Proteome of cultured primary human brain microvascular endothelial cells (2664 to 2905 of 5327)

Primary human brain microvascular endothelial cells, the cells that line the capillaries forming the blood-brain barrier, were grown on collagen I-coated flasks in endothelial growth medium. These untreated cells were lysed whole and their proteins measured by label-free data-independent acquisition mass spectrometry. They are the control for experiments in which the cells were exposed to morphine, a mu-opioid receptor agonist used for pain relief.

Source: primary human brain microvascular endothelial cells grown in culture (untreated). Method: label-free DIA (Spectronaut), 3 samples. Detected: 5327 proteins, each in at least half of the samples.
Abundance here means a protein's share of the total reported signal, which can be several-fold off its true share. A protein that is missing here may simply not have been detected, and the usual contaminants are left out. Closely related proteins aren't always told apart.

AP1S1 [P61966]: 24 ppm; PAK4 [O96013]: 24 ppm; CTR9 [Q6PD62]: 24 ppm; SCAMP2 [O15127]: 24 ppm; NIT1 [Q86X76]: 24 ppm; HBS1L [Q9Y450]: 24 ppm; KIAA0930 [Q6ICG6]: 24 ppm; ABL1 [P00519]: 24 ppm; RAB43 [Q86YS6]: 24 ppm; TRIP11 [Q15643]: 24 ppm; LARP4B [Q92615]: 24 ppm; CMAS [Q8NFW8]: 24 ppm; EXOSC2 [Q13868]: 24 ppm; GTPBP1 [O00178]: 24 ppm; PUDP [Q08623]: 24 ppm; CLASP2 [O75122]: 24 ppm; RER1 [O15258]: 24 ppm; RFT1 [Q96AA3]: 24 ppm; MRPL18 [Q9H0U6]: 24 ppm; TNFRSF10B [O14763]: 24 ppm; SF3A2 [Q15428]: 24 ppm; RBFOX2 [O43251]: 24 ppm; SUMF1 [Q8NBK3]: 24 ppm; PUS1 [Q9Y606]: 24 ppm; HDHD5 [Q9BXW7]: 24 ppm.
GTF2F1 [P35269]: 24 ppm; ZNF598 [Q86UK7]: 24 ppm; SNX27 [Q96L92]: 24 ppm; NFIB [O00712]: 24 ppm; SCAF8 [Q9UPN6]: 24 ppm; STRN3 [Q13033]: 24 ppm; OSBPL9 [Q96SU4]: 24 ppm; COL12A1 [Q99715]: 24 ppm; ADA [P00813]: 24 ppm; TMEM126A [Q9H061]: 24 ppm; CDK11B/CDK11A [P21127]: 24 ppm; CANT1 [Q8WVQ1]: 24 ppm; FHL1 [Q13642]: 24 ppm; NCBP2 [P52298]: 23 ppm; SLC16A3 [O15427]: 23 ppm; TMCC3 [Q9ULS5]: 23 ppm; STX4 [Q12846]: 23 ppm; PRRC2A [P48634]: 23 ppm; PLA2G4A [P47712]: 23 ppm; NDUFA7 [O95182]: 23 ppm; AGPAT3 [Q9NRZ7]: 23 ppm; MTHFS [P49914]: 23 ppm; MRPS5 [P82675]: 23 ppm; INPP1 [P49441]: 23 ppm; METTL26 [Q96S19]: 23 ppm.
NAA10 [P41227]: 23 ppm; SLC17A5 [Q9NRA2]: 23 ppm; WDR6 [Q9NNW5]: 23 ppm; ORMDL1 [Q9P0S3]: 23 ppm; GEMIN4 [P57678]: 23 ppm; RAB3D [O95716]: 23 ppm; EML1 [O00423]: 23 ppm; DDX56 [Q9NY93]: 23 ppm; RASA3 [Q14644]: 23 ppm; ISOC1 [Q96CN7]: 23 ppm; TRAPPC4 [Q9Y296]: 23 ppm; TMED1 [Q13445]: 23 ppm; CLPB [Q9H078]: 23 ppm; PSIP1 [O75475]: 23 ppm; TAP2 [Q03519]: 23 ppm; IWS1 [Q96ST2]: 23 ppm; POLR2H [P52434]: 23 ppm; CTPS2 [Q9NRF8]: 23 ppm; ARHGEF15 [O94989]: 23 ppm; NADSYN1 [Q6IA69]: 23 ppm; SEL1L [Q9UBV2]: 23 ppm; CALCRL [Q16602]: 23 ppm; ARMT1 [Q9H993]: 23 ppm; ISY1 [Q9ULR0]: 23 ppm; TOR4A [Q9NXH8]: 23 ppm.
ABR [Q12979]: 23 ppm; POGLUT2 [Q6UW63]: 23 ppm; BST2 [Q10589]: 23 ppm; SETD3 [Q86TU7]: 23 ppm; AGFG1 [P52594]: 23 ppm; COX17 [Q14061]: 22 ppm; NLE1 [Q9NVX2]: 22 ppm; IKBKB [O14920]: 22 ppm; NFS1 [Q9Y697]: 22 ppm; NUDCD3 [Q8IVD9]: 22 ppm; PREB [Q9HCU5]: 22 ppm; CDC23 [Q9UJX2]: 22 ppm; POLD1 [P28340]: 22 ppm; TBCC [Q15814]: 22 ppm; ATP6AP2 [O75787]: 22 ppm; IFT27 [Q9BW83]: 22 ppm; SHMT1 [P34896]: 22 ppm; PRKACA [P17612]: 22 ppm; TRAPPC1 [Q9Y5R8]: 22 ppm; CD40 [P25942]: 22 ppm; ANO6 [Q4KMQ2]: 22 ppm; NOL4L [Q96MY1]: 22 ppm; BPNT2 [Q9NX62]: 22 ppm; ECI1 [P42126]: 22 ppm; CCN1 [O00622]: 22 ppm.
PPP1CC [P36873]: 22 ppm; MVB12A [Q96EY5]: 22 ppm; ZMPSTE24 [O75844]: 22 ppm; NEK7 [Q8TDX7]: 22 ppm; ADAM17 [P78536]: 22 ppm; SCARF1 [Q14162]: 22 ppm; MRPS11 [P82912]: 22 ppm; STAT2 [P52630]: 22 ppm; MRPL46 [Q9H2W6]: 22 ppm; RFC5 [P40937]: 22 ppm; THOC6 [Q86W42]: 22 ppm; SEH1L [Q96EE3]: 22 ppm; OPTN [Q96CV9]: 22 ppm; PPCS [Q9HAB8]: 22 ppm; GOSR2 [O14653]: 22 ppm; BICD2 [Q8TD16]: 22 ppm; WNK1 [Q9H4A3]: 22 ppm; RBM22 [Q9NW64]: 22 ppm; NTPCR [Q9BSD7]: 22 ppm; GTF3C5 [Q9Y5Q8]: 22 ppm; AARS2 [Q5JTZ9]: 22 ppm; UFSP2 [Q9NUQ7]: 22 ppm; RAE1 [P78406]: 22 ppm; GIMAP7 [Q8NHV1]: 22 ppm; NCAPG [Q9BPX3]: 22 ppm.
PCID2 [Q5JVF3]: 22 ppm; LSM1 [O15116]: 22 ppm; VPS52 [Q8N1B4]: 22 ppm; CRNKL1 [Q9BZJ0]: 22 ppm; MRPL14 [Q6P1L8]: 22 ppm; PAK1IP1 [Q9NWT1]: 22 ppm; MFN2 [O95140]: 22 ppm; LACTB [P83111]: 22 ppm; SERPINB2 [P05120]: 22 ppm; LARS2 [Q15031]: 22 ppm; SUPV3L1 [Q8IYB8]: 22 ppm; DOCK1 [Q14185]: 22 ppm; CLPP [Q16740]: 21 ppm; RBM15 [Q96T37]: 21 ppm; DOHH [Q9BU89]: 21 ppm; CHMP1B [Q7LBR1]: 21 ppm; HSDL1 [Q3SXM5]: 21 ppm; BAZ1B [Q9UIG0]: 21 ppm; ATG5 [Q9H1Y0]: 21 ppm; BRD4 [O60885]: 21 ppm; SNX18 [Q96RF0]: 21 ppm; GATAD2B [Q8WXI9]: 21 ppm; YIPF5 [Q969M3]: 21 ppm; SEC14L2 [O76054]: 21 ppm; IKBKG [Q9Y6K9]: 21 ppm.
UBE3A [Q05086]: 21 ppm; BLOC1S4 [Q9NUP1]: 21 ppm; STX8 [Q9UNK0]: 21 ppm; PAWR [Q96IZ0]: 21 ppm; PPFIA1 [Q13136]: 21 ppm; MYEF2 [Q9P2K5]: 21 ppm; TMEM11 [P17152]: 21 ppm; VRK1 [Q99986]: 21 ppm; HSPA12B [Q96MM6]: 21 ppm; ABHD16A [O95870]: 21 ppm; GABARAPL2 [P60520]: 21 ppm; DDI2 [Q5TDH0]: 21 ppm; RBM12B [Q8IXT5]: 21 ppm; DDX41 [Q9UJV9]: 21 ppm; RAB22A [Q9UL26]: 21 ppm; SNX4 [O95219]: 21 ppm; TMTC3 [Q6ZXV5]: 21 ppm; PIEZO1 [Q92508]: 21 ppm; SYAP1 [Q96A49]: 21 ppm; GTF3C1 [Q12789]: 21 ppm; NOSIP [Q9Y314]: 21 ppm; TCTN3 [Q6NUS6]: 21 ppm; ACAP2 [Q15057]: 21 ppm; SH3GLB2 [Q9NR46]: 21 ppm; MCU [Q8NE86]: 21 ppm.
IMP3 [Q9NV31]: 21 ppm; GSK3A [P49840]: 21 ppm; MICAL2 [O94851]: 21 ppm; DPY30 [Q9C005]: 21 ppm; POFUT2 [Q9Y2G5]: 21 ppm; RP2 [O75695]: 21 ppm; PSPH [P78330]: 21 ppm; SCO1 [O75880]: 21 ppm; ATXN2 [Q99700]: 21 ppm; EMC6 [Q9BV81]: 21 ppm; NPEPL1 [Q8NDH3]: 21 ppm; TRIO [O75962]: 21 ppm; WDR3 [Q9UNX4]: 21 ppm; ARMCX3 [Q9UH62]: 21 ppm; PLD1 [Q13393]: 21 ppm; TSNAX [Q99598]: 21 ppm; DCTD [P32321]: 21 ppm; PWP2 [Q15269]: 21 ppm; PRPF4B [_YNVYGYTGQGVFSNVVR_.2]: 21 ppm; FAF1 [Q9UNN5]: 21 ppm; SPRYD4 [Q8WW59]: 20 ppm; RAD23A [P54725]: 20 ppm; MTX2 [O75431]: 20 ppm; ROBO4 [Q8WZ75]: 20 ppm; MYCBP [Q99417]: 20 ppm.
LSM4 [Q9Y4Z0]: 20 ppm; GNPNAT1 [Q96EK6]: 20 ppm; NDUFA11 [Q86Y39]: 20 ppm; ATP6V1F [Q16864]: 20 ppm; NDUFS4 [O43181]: 20 ppm; SF3B4 [Q15427]: 20 ppm; NDUFAF4 [Q9P032]: 20 ppm; DDX24 [Q9GZR7]: 20 ppm; NOC4L [Q9BVI4]: 20 ppm; COG5 [Q9UP83]: 20 ppm; MAD1L1 [Q9Y6D9]: 20 ppm; THOC2 [Q8NI27]: 20 ppm; ITPA [Q9BY32]: 20 ppm; ASPSCR1 [Q9BZE9]: 20 ppm; RRM2 [P31350]: 20 ppm; MAP2 [P11137]: 20 ppm; PPME1 [Q9Y570]: 20 ppm; RHOT2 [Q8IXI1]: 20 ppm; TP53RK [Q96S44]: 20 ppm; BROX [Q5VW32]: 20 ppm; GRK2 [P25098]: 20 ppm; DDX50 [Q9BQ39]: 20 ppm; CNOT3 [O75175]: 20 ppm; GLIPR2 [Q9H4G4]: 20 ppm; CD46 [P15529]: 20 ppm.
VPS26C [O14972]: 20 ppm; NIFK [Q9BYG3]: 20 ppm; SLC4A1AP [Q9BWU0]: 20 ppm; TLE3 [Q04726]: 20 ppm; KEAP1 [Q14145]: 20 ppm; TELO2 [Q9Y4R8]: 20 ppm; WDR26 [Q9H7D7]: 20 ppm; SULT1A4/SULT1A3 [P0DMN0]: 20 ppm; SMARCE1 [Q969G3]: 20 ppm; QTRT1 [Q9BXR0]: 20 ppm; SRRM1 [Q8IYB3]: 20 ppm; CDK9 [P50750]: 20 ppm; NEDD4 [P46934]: 20 ppm; SH2D3C [Q8N5H7]: 20 ppm; MAN1A2 [O60476]: 20 ppm; LANCL2 [Q9NS86]: 20 ppm; ETFDH [Q16134]: 20 ppm.